== Leucine-rich repeat and calponin homology domain-containing protein 2 (LRCH2), Homo sapiens [Q5VUJ6] ==

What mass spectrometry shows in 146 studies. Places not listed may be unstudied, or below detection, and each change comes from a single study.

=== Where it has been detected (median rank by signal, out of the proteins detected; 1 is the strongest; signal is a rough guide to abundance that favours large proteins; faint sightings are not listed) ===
- germinal vesicle oocytes	rank 1000 of 6000 (1 study)
- 2-cell embryo	rank 1000 of 6100 (1 study)
- iPSC-derived neuronal cells	rank 1700 of 7600 (1 study)
- iPSC-derived neural cells	rank 1800 of 8300 (1 study)
- double-positive cells	rank 1800 of 5800 (1 study)
- iPSC-derived cortical neurons	rank 1600 of 4600 (1 study)
- neurons	rank 1800 of 5800 (1 study)
- thoracic aorta	rank 2000 of 6800 (1 study)
- iPSC-derived dopaminergic neurons	rank 2500 of 8800 (1 study)
- D283 Med cells	rank 2600 of 9600 (1 study)
- cortical organoids	rank 2400 of 4900 (4 studies, 1900 to 2700)
- induced neurons	rank 3000 of 7600 (3 studies, 2100 to 3400)
- blastocyst	rank 2700 of 5800 (1 study)
- telencephalic organoids	rank 2700 of 5900 (1 study)
- iPSC-derived retinal pigment epithelium	rank 3200 of 7600 (1 study)
- cerebral organoids	rank 3100 of 7200 (4 studies, 2200 to 3900)
- A375 cells	rank 3400 of 7900 (2 studies, 560 to 6200)
- fibroblasts (Homo sapiens with Human betaherpesvirus 5)	rank 3200 of 6900 (1 study)
- HEK293A cells	rank 2600 of 4400 (1 study)
- melanoma cells	rank 3400 of 7400 (1 study)
- embryoid bodies	rank 3800 of 9000 (1 study)
- SK-N-BE(2) cells	rank 3300 of 6600 (2 studies, 3200 to 3300)
- mesenchymal stem cells	rank 3400 of 6800 (1 study)
- HEK293T cells	rank 3500 of 7300 (16 studies, middle half 2900 to 4100)
- mesangial cells	rank 3400 of 6800 (1 study)
- fibroblasts (Homo sapiens with human cytomegalovirus)	rank 3400 of 6600 (1 study)
- U251 cells	rank 3200 of 5400 (1 study)
- HAP1 cells	rank 3700 of 7100 (9 studies, middle half 3200 to 3700)
- KCNR cells	rank 4200 of 8700 (1 study)
- HEK293 cells	rank 3800 of 7200 (22 studies, middle half 3300 to 4300)
- SK-N-BE(2) cells (Homo sapiens with Human alphaherpesvirus 3)	rank 3400 of 5600 (1 study)
- SK-MEL-28 cells	rank 4700 of 11000 (1 study)
- embryonic stem cells	rank 4100 of 8100 (4 studies, 3200 to 4500)
- BE(2)-C cells	rank 3900 of 7400 (1 study)
- T cells	rank 3300 of 5400 (1 study)
- fibroblasts	rank 3800 of 7000 (2 studies, 3200 to 4500)
- dermal microvascular endothelial cells	rank 3700 of 6500 (1 study)
- TIG-3 cells	rank 3900 of 6700 (1 study)
- brain organoids (Homo sapiens with Oropouche virus)	rank 3500 of 5200 (1 study)
- foreskin fibroblasts	rank 4100 of 7200 (1 study)
- SH-SY5Y cells	rank 4200 of 7500 (11 studies, middle half 2700 to 4700)
- neural progenitor cells	rank 4000 of 6700 (2 studies, 3000 to 4900)
- adrenal gland	rank 3900 of 6300 (1 study)
- HFFF2 cells	rank 4000 of 6700 (1 study)
- medulloblastoma	rank 4500 of 8200 (1 study)
- medulloblastoma tumor	rank 4500 of 8300 (1 study)
- glioma stem cells	rank 4600 of 8500 (2 studies, 4100 to 5100)
- HepG2 cells	rank 4500 of 8200 (1 study)
- MRC-5 cells	rank 3900 of 5900 (1 study)
- HFFF2 cells (Homo sapiens with Human betaherpesvirus 5)	rank 4200 of 6800 (1 study)
- PC-3 cells	rank 4700 of 8300 (2 studies, 4200 to 5200)
- fibroblasts (Homo sapiens with Murine respirovirus)	rank 4400 of 7300 (1 study)
- iPSC-derived neurons	rank 4300 of 6900 (3 studies, 3600 to 4500)
- HFFF-TERT fibroblasts (Homo sapiens with Human betaherpesvirus 5)	rank 4600 of 7800 (1 study)
- T-REx-293 cells	rank 4900 of 8900 (1 study)
- CD34+ hematopoietic stem/progenitor cells	rank 4300 of 7000 (1 study)
- NB1 cells	rank 4800 of 8300 (2 studies, 3300 to 6300)
- MRC-5 cells (Homo sapiens with Simian adenovirus Y25 with Severe acute respiratory syndrome coronavirus 2)	rank 4000 of 5900 (1 study)
- HFFF-TERT fibroblasts (Homo sapiens with human cytomegalovirus)	rank 4000 of 5800 (1 study)
- Flp-In T-REx 293 cells	rank 4800 of 8300 (1 study)
- HT-1080 cells	rank 4800 of 8200 (1 study)
- retinal pigment epithelium	rank 4500 of 7100 (1 study)
- neural stem cells	rank 4900 of 8400 (2 studies, 4500 to 5300)
- ovarian tumor	rank 5100 of 8900 (1 study)
- hippocampal graft (Homo sapiens with Mus musculus)	rank 4700 of 7600 (1 study)
- induced pluripotent stem cells	rank 4800 of 7800 (3 studies, 4700 to 5000)
- MAST109 cells	rank 5100 of 8700 (1 study)
- Mast97 cells	rank 5100 of 8700 (1 study)
- K029A cells	rank 4600 of 6600 (1 study)
- 293T cells (Homo sapiens with Severe acute respiratory syndrome coronavirus 2)	rank 4900 of 7600 (1 study)
- 293T cells	rank 5000 of 7600 (1 study)
- kidney tubular epithelial cells	rank 5500 of 9200 (1 study)
- lentoid bodies	rank 5500 of 8700 (1 study)
- Flp-In 293 cells	rank 5200 of 7700 (1 study)
- pancreatic tumor	rank 5200 of 7600 (1 study)
- HEK293 Flp-In cells	rank 5900 of 8400 (1 study)
- Merkel cell carcinoma xenograft tumor (Homo sapiens with Mus musculus)	rank 7200 of 11000 (1 study)

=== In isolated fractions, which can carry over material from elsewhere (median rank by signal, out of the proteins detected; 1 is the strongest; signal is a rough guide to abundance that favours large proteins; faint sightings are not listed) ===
- HEK293 cells, chromatin	rank 1200 of 4500 (1 study)

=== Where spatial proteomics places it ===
- cytosol, including cytoskeleton	HCC827 cells
- nucleus	U2OS cells
- actin cytoskeleton	HEK293 cells

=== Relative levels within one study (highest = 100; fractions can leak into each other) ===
- autonomic ganglia cancer cell lines 100, thyroid cancer cells 30, pleura cancer cell lines 23, central nervous system cancer cell lines 16, down to biliary tract cancer cell lines 2
- BT-549 cells 100, SK-BR-3 cells 12, HCC1187 cells 11, HCC1569 cells 11, down to HCC1954 cells 8
- SK-MEL-3 cells 100, RPMI-7951 cells 67, SH-4 cells 22, SK-MEL-1 cells 5, down to G-361 cells 4
- HEK293T cells 100, RPE1 cells 34, U2OS cells 24, HCT116 cells 4

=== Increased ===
- interferon gamma vs untreated [cultured human brain endothelial cells]: 2.5× (n=3)
- day 70 vs day 0 of differentiation [human cerebral organoids derived from stem cells]: 1.4× (n=4)
- cortical organoids (IDMA medium) vs undifferentiated iPSCs [10-week cortical organoids differentiated from human induced pluripotent stem cells vs human induced pluripotent stem cells (UCLiOO017-A-1 line)]: 7.2× (n=3)
- cortical organoids (BrainPhys medium) vs undifferentiated iPSCs [10-week cortical organoids differentiated from human induced pluripotent stem cells vs human induced pluripotent stem cells (UCLiOO017-A-1 line)]: 2× (n=3)
- 14 days of differentiation (PBS) vs undifferentiated [human neural stem cells differentiated in culture for 14 days vs human neural stem cells in culture]: 2.2× (n=3)
- interferon gamma vs untreated [cultured human umbilical vein endothelial cells]: 2.8× (n=3)
- replicative senescent vs proliferative, both ATP-supplemented [NP-40-soluble fraction of human IMR90 lung fibroblasts]: 2.2× (n=4)
- Ngn2-induced neurons (18 days) vs hiPSCs [human hiPSC-derived Ngn2-induced neurons vs human hiPSCs]: 3.1× (n=2)
- day 1 vs day 0 of neuronal differentiation [H9 human embryonic stem cells differentiating into induced neurons by NGN2 induction]: 2.5× (n=2)
- day 2 vs day 0 of neuronal differentiation [H9 human embryonic stem cells differentiating into induced neurons by NGN2 induction]: 3.9× (n=2)
- day 4 vs day 0 of neuronal differentiation [H9 human embryonic stem cells differentiating into induced neurons by NGN2 induction]: 4.3× (n=2)
- day 6 vs day 0 of neuronal differentiation [H9 human embryonic stem cells differentiating into induced neurons by NGN2 induction]: 5.7× (n=2); this study has 3 more such comparisons
- day 7 of neuronal induction vs undifferentiated iPSCs [human iPSC-derived cells carrying doxycycline-inducible NGN2, cultured feeder-free]: 9.4× (n=3)
- day 14 of neuronal induction vs undifferentiated iPSCs [human iPSC-derived cells carrying doxycycline-inducible NGN2, cultured feeder-free]: 6.9× (n=3)
- day 3 of neuronal differentiation vs undifferentiated iPSCs [human KOLF2.1J iPSCs differentiated into neurons in culture]: 1.6× (n=5)
- day 7 of neuronal differentiation vs undifferentiated iPSCs [human KOLF2.1J iPSCs differentiated into neurons in culture]: 3.6× (n=5)
- day 10 of neuronal differentiation vs undifferentiated iPSCs [human KOLF2.1J iPSCs differentiated into neurons in culture]: 3.1× (n=5)
- day 14 of neuronal differentiation vs undifferentiated iPSCs [human KOLF2.1J iPSCs differentiated into neurons in culture]: 2.5× (n=5)
- day 21 of neuronal differentiation vs undifferentiated iPSCs [human KOLF2.1J iPSCs differentiated into neurons in culture]: 1.6× (n=5)
- chronic BRAF-inhibitor resistant vs parental, both DMSO-treated [human K029A melanoma cells]: 1.3× (n=3)
- interferon gamma vs untreated [cultured human kidney endothelial cells]: 2.7× (n=3)
- interferon gamma vs untreated [cultured human lung endothelial cells]: 2.9× (n=3)
- compound T (48 h) vs DMSO [human PC3 cells]: 1.7× (n=3)
- 48 h after enzymatic dissociation vs undissociated monolayer [human induced pluripotent stem cell-derived retinal pigment epithelium monolayers]: 1.3× (n=3)
- differentiation for 10 days vs undifferentiated, wild type [human SH-SY5Y neuroblastoma cells]: 2.4× (n=3)

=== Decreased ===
- prototypic OROV BeAn infection vs mock [brain organoids derived from human induced pluripotent stem cells]: 1.8× (n=3)
- embryoid body differentiation vs undifferentiated stem cells [embryoid bodies differentiated from human HS980 embryonic stem cells vs human HS980 embryonic stem cells]: 1.7× (n=3)
- hypoxia (1% O2, 1 week) vs normoxia (21% O2) [human HEK293 wild-type cells]: 1.7× (n=3)
- NDUFA8 knockout vs wild type [human HEK293T cells]: 1.6× (n=3)
- NDUFS2 knockout vs wild type [human HEK293T cells]: 1.6× (n=3)
- TIMMDC1 knockout vs wild type [human HEK293T cells]: 2.8× (n=3)
- ATP5PD knockout vs wild type [human HEK293T cells]: 3.1× (n=3)
- DMAG-17 (3 days) vs untreated [proliferative early-passage human IMR90 lung fibroblasts]: 2.6× (n=3)
- day 120 vs day 40 in hSYN1::dTomato+ neurons [hSYN1::dTomato-positive cells FACS-sorted from telencephalic organoids grown from human H9 dual reporter stem cells]: 1.6× (n=3)
- etoposide-resistant WERI-ETOR vs parental WERI-RB1 [human WERI-RB1 retinoblastoma cells]: 2.4× (n=5)

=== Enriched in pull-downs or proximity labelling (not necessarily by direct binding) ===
- biotin labeling vs no biotin, both after bafilomycin A1 pretreatment [streptavidin pull-downs from human cells expressing miniTurbo-OPTN-GFP]: 7.9× (n=4)
- PIH1D1 BioID vs EGFP BioID, with FBS [streptavidin pull-downs of BioID-labelled proteins from human Flp-In T-REx 293 cells]: 2.1× (n=3)
- PIH1D1 BioID vs EGFP BioID, starvation [streptavidin pull-downs of BioID-labelled proteins from human Flp-In T-REx 293 cells]: 2.8× (n=3)
- GFP-NRBP1 pull-down vs wild-type cells (no GFP), untreated [anti-GFP pull-downs from human HEK293 cells]: 2.7× (n=5, technical repeats)
- GFP-NRBP1 pull-down vs wild-type cells (no GFP), both treated with 0.5 M sorbitol for 30 min [anti-GFP pull-downs from human HEK293 cells]: 2.8× (n=5, technical repeats)
- HA-miniTurboID-DPP9 S730A pull-down vs cells without bait, both with thapsigargin [streptavidin pull-downs of biotinylated proteins from human HEK293 DPP9 knockout Flp-In T-REx cells]: quantified only in mTB-DPP9 S730A bait (n=2)
- FLAG-SCRIB pull-down vs control pull-down [anti-FLAG pull-downs from human HEK293T cells]: 12× (n=9)
- miniTurbo-CSNK1G2 (30 min biotin) vs miniTurbo-V5 alone (60 min biotin) [streptavidin pull-downs from human HEK293T cells]: 3.5× (n=3)
- miniTurbo-CSNK1G3 (30 min biotin) vs miniTurbo-V5 alone (60 min biotin) [streptavidin pull-downs from human HEK293T cells]: 3.9× (n=3)
- anti-AAK1 IP from wild-type vs AAK1 knockout cells [anti-AAK1 immunoprecipitates from human hTERT RPE1 cells]: 8.7× (n=4)

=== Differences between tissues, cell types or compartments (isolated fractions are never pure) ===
- hSYN1::dTomato+ neurons vs SOX2::EGFP+ progenitors at day 40 [Homo sapiens]: 1.9× higher (n=3)
- hSYN1::dTomato+ neurons vs SOX2::EGFP+ progenitors at day 60 [Homo sapiens]: 1.4× higher (n=3)

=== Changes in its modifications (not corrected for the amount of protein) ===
- S315 phosphorylation (Q5VUJ6): DYRK1B-SFB overexpression (doxycycline, 36 h) vs DYRK1B control line [human RPE1 epithelial cells]: 1.4× higher (n=2)
- S359 phosphorylation (Q5VUJ6): 10% serum (10 min) vs untreated [human cardiac myocytes (HCM) in culture]: 5.3× higher (n=4)
- S521 phosphorylation (Q5VUJ6): 10% serum (10 min) vs untreated [human cardiac myocytes (HCM) in culture]: 4× higher (n=4)
- S521 phosphorylation (Q5VUJ6): 10% serum (10 min) vs untreated [human HaCaT cells]: 30× higher (n=4)
- S521 phosphorylation (Q5VUJ6): 10% serum (10 min) vs untreated [human ML-1 cells]: 7.8× higher (n=4)
- T634 phosphorylation (Q5VUJ6): DYRK1A(WT)-SFB overexpression vs parental [human RPE-1 retinal pigment epithelial cells]: 1.8× higher (n=4)
- T634 phosphorylation (Q5VUJ6): kinase-dead DYRK1A(K188R)-SFB vs wild-type DYRK1A-SFB overexpression [human RPE-1 retinal pigment epithelial cells]: 1.9× lower (n=4)